# SYNPO – Synaptopodin, Gallus gallus [R4GI80]

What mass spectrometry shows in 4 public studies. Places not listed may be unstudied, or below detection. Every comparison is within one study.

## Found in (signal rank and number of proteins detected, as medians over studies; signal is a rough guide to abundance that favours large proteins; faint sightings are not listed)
breast muscle [#330 of 840 (2 studies, 230 to 440)]
bursa of Fabricius (Gallus gallus with Reticuloendotheliosis virus) [#2700 of 5600 (1 study)]
chondrogenic micromass culture [#4100 of 5900 (1 study)]